Effect of long-acting insulin glargine on the cerebellar proteome of Atm-knockout mice

Atm-knockout mice lack the ATM kinase and model ataxia-telangiectasia, in which the cerebellum degenerates and insulin resistance develops. Six-month-old knockout mice received daily subcutaneous injections of insulin glargine, a slow-acting insulin analogue, or saline for four weeks. Their cerebella were then collected after saline perfusion and analysed by label-free proteomics.

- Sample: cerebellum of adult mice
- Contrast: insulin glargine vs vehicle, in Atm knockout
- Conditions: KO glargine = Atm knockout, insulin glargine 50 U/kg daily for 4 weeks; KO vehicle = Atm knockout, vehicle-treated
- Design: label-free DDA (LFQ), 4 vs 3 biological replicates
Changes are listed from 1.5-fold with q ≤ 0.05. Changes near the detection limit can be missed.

Of 2466 proteins compared, 74 were higher and 121 lower in “KO glargine” than in “KO vehicle”.

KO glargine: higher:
Ube2d3 (Ubiquitin-conjugating enzyme E2 D3): 9.7×, q=5e-06; Pycr3 (Pyrroline-5-carboxylate reductase 3): 2.8×, q=0.04; Ttc9 (Tetratricopeptide repeat protein 9A): 2.6×, q=0.03; Lgals1 (Galectin-1): 2.4×, q=0.05; Zyx (Zyxin): 2.3×, q=0.02; Psma5 (Proteasome subunit alpha type-5): 2.2×, q=0.009; Mtrex (Exosome RNA helicase MTR4): 2.2×, q=0.03; Rpl18 (Large ribosomal subunit protein eL18): 2.1×, q=0.02; Sh3bgrl3 (SH3 domain-binding glutamic acid-rich-like protein 3): 2×, q=0.01; Hnrnpa1 (Heterogeneous nuclear ribonucleoprotein A1): 2×, q=0.02; Vamp2 (Vesicle-associated membrane protein 2): 1.9×, q=0.002; Rps20 (Small ribosomal subunit protein uS10): 1.9×, q=0.04; Ptgds (Prostaglandin-H2 D-isomerase): 1.9×, q=0.01; Cnrip1 (CB1 cannabinoid receptor-interacting protein 1): 1.9×, q=0.03; Ftl1 (Ferritin light chain 1): 1.9×, q=0.03; Rpl13 (Large ribosomal subunit protein eL13): 1.8×, q=0.03; Ube2n (Ubiquitin-conjugating enzyme E2 N): 1.8×, q=0.05; Nova1 (RNA-binding protein Nova-1): 1.8×, q=0.04.
Picalm (Phosphatidylinositol-binding clathrin assembly protein): 1.8×, q=0.03; Scamp1 (Secretory carrier-associated membrane protein 1): 1.8×, q=0.02; Acadsb (Short/branched chain specific acyl-CoA dehydrogenase, mitochondrial): 1.8×, q=0.04; Rac1/Rac3 (Ras-related C3 botulinum toxin substrate 1): 1.8×, q=0.009; Gspt1 (Eukaryotic peptide chain release factor GTP-binding subunit ERF3A): 1.8×, q=0.02; Sod1 (Superoxide dismutase [Cu-Zn]): 1.8×, q=0.01; Gmppb (Mannose-1-phosphate guanylyltransferase catalytic subunit beta): 1.8×, q=0.05; Fth1 (Ferritin heavy chain): 1.7×, q=0.02; Chordc1 (Cysteine and histidine-rich domain-containing protein 1): 1.7×, q=0.02; Rps18 (Small ribosomal subunit protein uS13): 1.7×, q=0.02; Lypla2 (Acyl-protein thioesterase 2): 1.7×, q=0.03; Dctn3 (Dynactin subunit 3): 1.7×, q=0.04; Vamp1 (Vesicle-associated membrane protein 1): 1.7×, q=0.02; Gsto1 (Glutathione S-transferase omega-1): 1.7×, q=0.02; Rps4x (Small ribosomal subunit protein eS4): 1.7×, q=0.01; Slc32a1 (Vesicular inhibitory amino acid transporter): 1.7×, q=0.03; Echs1 (Enoyl-CoA hydratase, mitochondrial): 1.7×, q=0.02; Tns3 (Tensin-3): 1.7×, q=0.02.
Prpsap2 (Phosphoribosyl pyrophosphate synthase-associated protein 2): 1.7×, q=0.04; Ppp1r7 (Protein phosphatase 1 regulatory subunit 7): 1.7×, q=0.01; Rogdi (Protein rogdi homolog): 1.7×, q=0.04; Snx1 (Sorting nexin-1): 1.7×, q=0.03; Cul4b (Cullin-4B): 1.6×, q=0.04; Hspe1 (10 kDa heat shock protein, mitochondrial): 1.6×, q=0.01; Psmb1 (Proteasome subunit beta type-1): 1.6×, q=0.02; Cs (Citrate synthase, mitochondrial): 1.6×, q=0.01; Fabp3 (Fatty acid-binding protein, heart): 1.6×, q=0.02; Hmgb1 (High mobility group protein B1): 1.6×, q=0.02; Map7d1 (MAP7 domain-containing protein 1): 1.6×, q=0.02; Phyhip (Phytanoyl-CoA hydroxylase-interacting protein): 1.6×, q=0.04; Eif3f (Eukaryotic translation initiation factor 3 subunit F): 1.6×, q=0.03; Ak4 (Adenylate kinase 4, mitochondrial): 1.6×, q=0.05; Tst (Thiosulfate sulfurtransferase): 1.6×, q=0.02; Rps6 (Small ribosomal subunit protein eS6): 1.6×, q=0.04; Cbr1 (Carbonyl reductase [NADPH] 1): 1.6×, q=0.03; Rap1gds1 (Rap1 GTPase-GDP dissociation stimulator 1): 1.6×, q=0.03.
Trim3 (Tripartite motif-containing protein 3): 1.6×, q=0.05; Rpl23a (Large ribosomal subunit protein uL23): 1.6×, q=0.02; Rps27 (Small ribosomal subunit protein eS27): 1.6×, q=0.03; Tpd52l2 (Tumor protein D54): 1.6×, q=0.03; Hagh (Hydroxyacylglutathione hydrolase, mitochondrial): 1.6×, q=0.01; Atp6v0a1 (V-type proton ATPase 116 kDa subunit a 1): 1.6×, q=0.01; Rps9 (Small ribosomal subunit protein uS4): 1.6×, q=0.04; Pura (Transcriptional activator protein Pur-alpha): 1.6×, q=0.01; Nova2 (RNA-binding protein Nova-2): 1.6×, q=0.05; Wbp2 (WW domain-binding protein 2): 1.5×, q=0.05; Fn3krp (Ketosamine-3-kinase): 1.5×, q=0.03; Adk (Adenosine kinase): 1.5×, q=0.02; Bles03 (UPF0696 protein C11orf68 homolog): 1.5×, q=0.03; Prdx5 (Peroxiredoxin-5, mitochondrial): 1.5×, q=0.05; Dazap1 (DAZ-associated protein 1): 1.5×, q=0.04; Snap25 (Synaptosomal-associated protein 25): 1.5×, q=0.01; Acads (Short-chain specific acyl-CoA dehydrogenase, mitochondrial): 1.5×, q=0.03; Ldhb (L-lactate dehydrogenase B chain): 1.5×, q=0.03.
Tufm (Elongation factor Tu, mitochondrial): 1.5×, q=0.01; Actbl2 (Beta-actin-like protein 2): 1.5×, q=0.05.

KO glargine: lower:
Nid1 (Nidogen-1): 9.9×, q=0.0001; Cldn11 (Claudin-11): 4.9×, q=0.03; Gm49804 (diphosphoinositol-polyphosphate diphosphatase): 3.8×, q=0.004; Cacnb4 (Voltage-dependent L-type calcium channel subunit beta-4): 3.2×, q=0.01; Ndufs4 (NADH dehydrogenase [ubiquinone] iron-sulfur protein 4, mitochondrial): 3×, q=0.001; Mpc1 (Mitochondrial pyruvate carrier 1): 2.9×, q=0.01; Rpl30 (Large ribosomal subunit protein eL30): 2.7×, q=0.02; Vsnl1 (Visinin-like protein 1): 2.7×, q=0.009; Comtd1 (Catechol O-methyltransferase domain-containing protein 1): 2.6×, q=0.01; Atad1 (Outer mitochondrial transmembrane helix translocase): 2.6×, q=0.006; Ndufs8 (NADH dehydrogenase [ubiquinone] iron-sulfur protein 8, mitochondrial): 2.5×, q=0.01.
Dagla (Diacylglycerol lipase-alpha): 2.5×, q=0.002; Plcb1 (1-phosphatidylinositol 4,5-bisphosphate phosphodiesterase beta-1): 2.5×, q=0.006; Ndufa3 (NADH dehydrogenase [ubiquinone] 1 alpha subcomplex subunit 3): 2.5×, q=0.009; Gk (Glycerol kinase): 2.4×, q=0.009; Snrpf (Small nuclear ribonucleoprotein F): 2.4×, q=0.03; Tpm2 (Tropomyosin beta chain): 2.4×, q=0.05; Chmp4b (Charged multivesicular body protein 4b): 2.4×, q=0.009; Atp5mg (ATP synthase F(0) complex subunit g, mitochondrial): 2.4×, q=0.0009; Lyn (Tyrosine-protein kinase Lyn): 2.3×, q=0.009; Cd82 (CD82 antigen): 2.3×, q=0.01; Flot2 (Flotillin-2): 2.3×, q=0.007.
1810009N02Rik (Uncharacterized protein): 2.3×, q=0.02; Gria2 (Glutamate receptor 2): 2.3×, q=0.009; Smarce1 (SWI/SNF-related matrix-associated actin-dependent regulator of chromatin subfamily E member 1): 2.3×, q=0.04; Smarcc2 (SWI/SNF complex subunit SMARCC2): 2.3×, q=0.01; Arhgap5 (Rho GTPase-activating protein 5): 2.3×, q=0.04; Ndufs2 (NADH dehydrogenase [ubiquinone] iron-sulfur protein 2, mitochondrial): 2.3×, q=0.01; Add3 (Gamma-adducin): 2.2×, q=0.004; Idi1 (Isopentenyl-diphosphate Delta-isomerase 1): 2.2×, q=0.02; Septin5 (Septin): 2.1×, q=0.01; Rasa3 (Ras GTPase-activating protein 3): 2.1×, q=0.009; Septin3 (Neuronal-specific septin-3): 2.1×, q=0.004.
Nefh (Neurofilament heavy polypeptide): 2.1×, q=0.0009; Map4 (Microtubule-associated protein 4): 2.1×, q=0.006; Sap18 (Histone deacetylase complex subunit SAP18): 2.1×, q=0.03; Ndufs7 (NADH dehydrogenase [ubiquinone] iron-sulfur protein 7, mitochondrial): 2.1×, q=0.02; Chchd6 (MICOS complex subunit Mic25): 2.1×, q=0.03; Wdr48 (WD repeat-containing protein 48): 2.1×, q=0.03; Cacna2d1 (Voltage-dependent calcium channel subunit alpha-2/delta-1): 2×, q=0.05; Slc30a9 (Proton-coupled zinc antiporter SLC30A9, mitochondrial): 2×, q=0.03; Adam11 (Disintegrin and metalloproteinase domain-containing protein 11): 2×, q=0.03; Tspan2 (Tetraspanin-2): 2×, q=0.01; Slc2a3 (Solute carrier family 2, facilitated glucose transporter member 3): 2×, q=0.02.
Sub1 (Activated RNA polymerase II transcriptional coactivator p15): 2×, q=0.02; Ablim2 (Actin-binding LIM protein 2): 1.9×, q=0.03; Ccny (Cyclin-Y): 1.9×, q=0.04; Ndufa9 (NADH dehydrogenase [ubiquinone] 1 alpha subcomplex subunit 9, mitochondrial): 1.9×, q=0.04; Cox7a2 (Cytochrome c oxidase subunit 7A2, mitochondrial): 1.9×, q=0.01; Arl1 (ADP-ribosylation factor-like protein 1): 1.9×, q=0.01; Myh14 (Myosin-14): 1.9×, q=0.009; Rpl26 (Large ribosomal subunit protein uL24): 1.9×, q=0.01; Cdc5l (Cell division cycle 5-like protein): 1.9×, q=0.02; Hcn2 (Potassium/sodium hyperpolarization-activated cyclic nucleotide-gated channel 2): 1.9×, q=0.009; Nrxn1 (Neurexin-1): 1.9×, q=0.03.
Arf6 (ADP-ribosylation factor 6): 1.9×, q=0.006; Rps17 (Small ribosomal subunit protein eS17): 1.9×, q=0.02; Ndufa12 (NADH dehydrogenase [ubiquinone] 1 alpha subcomplex subunit 12): 1.8×, q=0.002; Gnaz (Guanine nucleotide-binding protein G(z) subunit alpha): 1.8×, q=0.02; Ensa (Alpha-endosulfine): 1.8×, q=0.01; Anxa4 (Annexin A4): 1.8×, q=0.02; Tmpo (Lamina-associated polypeptide 2, isoforms beta/delta/epsilon/gamma): 1.8×, q=0.03; Camk2g (Calcium/calmodulin-dependent protein kinase type II subunit gamma): 1.8×, q=0.03; Gnpda2 (Glucosamine-6-phosphate deaminase 2): 1.8×, q=0.01; Ndufs5 (NADH dehydrogenase [ubiquinone] iron-sulfur protein 5): 1.8×, q=0.009; Nrcam (Neuronal cell adhesion molecule): 1.8×, q=0.009.
Dlg1 (Disks large homolog 1): 1.8×, q=0.01; Tomm40 (Mitochondrial import receptor subunit TOM40 homolog): 1.8×, q=0.03; Add2 (Beta-adducin): 1.8×, q=0.009; Ncam1 (Neural cell adhesion molecule 1): 1.8×, q=0.008; Cplx2 (Complexin-2): 1.8×, q=0.04; Map7d2 (MAP7 domain-containing protein 2): 1.8×, q=0.01; Phb2 (Prohibitin-2): 1.8×, q=0.01; Gnb1 (Guanine nucleotide-binding protein G(I)/G(S)/G(T) subunit beta-1): 1.7×, q=0.02; Ctnna2 (Catenin alpha-2): 1.7×, q=0.03; Bcas1 (Breast carcinoma-amplified sequence 1 homolog): 1.7×, q=0.02; Ubap2l (Ubiquitin-associated protein 2-like): 1.7×, q=0.03.
Alyref/Alyref2 (THO complex subunit 4): 1.7×, q=0.05; Fmnl2 (Formin-like protein 2): 1.7×, q=0.03; Gcsh (Glycine cleavage system H protein, mitochondrial): 1.7×, q=0.009; Ctnnb1 (Catenin beta-1): 1.7×, q=0.02; Cenpv (Centromere protein V): 1.7×, q=0.01; Nptx1 (Neuronal pentraxin-1): 1.7×, q=0.02; Adam23 (Disintegrin and metalloproteinase domain-containing protein 23): 1.7×, q=0.04; Cyc1 (Cytochrome c1, heme protein, mitochondrial): 1.7×, q=0.02; Gsn (Gelsolin): 1.7×, q=0.02; Sorl1 (Sortilin-related receptor): 1.7×, q=0.03; Dip2b (Disco-interacting protein 2 homolog B): 1.7×, q=0.02.
Rab1b (Ras-related protein Rab-1B): 1.6×, q=0.03; Hmgn5 (High mobility group nucleosome-binding domain-containing protein 5): 1.6×, q=0.04; Manf (Mesencephalic astrocyte-derived neurotrophic factor): 1.6×, q=0.03; Atp2b1 (Plasma membrane calcium-transporting ATPase 1): 1.6×, q=0.007; Dgkz (Diacylglycerol kinase zeta): 1.6×, q=0.01; Psip1 (PC4 and SFRS1-interacting protein): 1.6×, q=0.03; Coro1b (Coronin-1B): 1.6×, q=0.02; Puf60 (Poly(U)-binding-splicing factor PUF60): 1.6×, q=0.03; Nono (Non-POU domain-containing octamer-binding protein): 1.6×, q=0.01; Nme1 (Nucleoside diphosphate kinase A): 1.6×, q=0.03; Rhob (Rho-related GTP-binding protein RhoB): 1.6×, q=0.04.
Arf5 (ADP-ribosylation factor 5): 1.6×, q=0.04; Nqo1 (NAD(P)H dehydrogenase [quinone] 1): 1.6×, q=0.02; Scn2a (Sodium channel protein type 2 subunit alpha): 1.6×, q=0.05; Dpp10 (Inactive dipeptidyl peptidase 10): 1.6×, q=0.05; Slc4a10 (Sodium-driven chloride bicarbonate exchanger): 1.6×, q=0.03; Sptbn2 (Spectrin beta chain): 1.6×, q=0.02; Gng2 (Guanine nucleotide-binding protein G(I)/G(S)/G(O) subunit gamma-2): 1.6×, q=0.02; Stoml2 (Stomatin-like protein 2, mitochondrial): 1.6×, q=0.03; Fam107b (Protein FAM107B): 1.6×, q=0.02; Slk (STE20-like serine/threonine-protein kinase): 1.6×, q=0.03; Ndufa5 (NADH dehydrogenase [ubiquinone] 1 alpha subcomplex subunit 5): 1.6×, q=0.03.
Myo18a (Unconventional myosin-XVIIIa): 1.6×, q=0.04; L1cam (Neural cell adhesion molecule L1): 1.5×, q=0.02; Cntn1 (Contactin-1): 1.5×, q=0.01; Plp1 (Myelin proteolipid protein): 1.5×, q=0.03; Eprs1 (Bifunctional glutamate/proline--tRNA ligase): 1.5×, q=0.02; Erlin2 (Erlin-2): 1.5×, q=0.01; Psd3 (Pleckstrin and Sec7 domain containing 3): 1.5×, q=0.05; Camk2b (Calcium/calmodulin-dependent protein kinase type II subunit beta): 1.5×, q=0.04; Maob (Amine oxidase [flavin-containing] B): 1.5×, q=0.04; Tbcel (Tubulin-specific chaperone cofactor E-like protein): 1.5×, q=0.05; Vps28 (Vacuolar protein sorting-associated protein 28 homolog): 1.5×, q=0.05.

Several complex I subunits (Ndufs2, Ndufs4, Ndufs8, Ndufa3) and the mitochondrial pyruvate carrier Mpc1 are lower with glargine. Both ferritin chains and most of the ribosomal proteins listed are higher. Apart from Ube2d3 and Nid1, the changes are under about fivefold.